**faf2, FAS-associated factor 2, Danio rerio**

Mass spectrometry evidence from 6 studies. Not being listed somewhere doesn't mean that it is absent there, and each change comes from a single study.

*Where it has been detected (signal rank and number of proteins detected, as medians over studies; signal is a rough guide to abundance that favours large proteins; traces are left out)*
- sperm | rank 450 of 4700 (1 study)
- PAC2 cells | rank 1200 of 6400 (1 study)
- larval trunk | rank 1900 of 5700 (1 study)
- larva | rank 3000 of 6000 (1 study)
- atrium | rank 3000 of 5300 (1 study)
- ventricle | rank 3100 of 5000 (1 study)
- liver | rank 3400 of 5200 (1 study)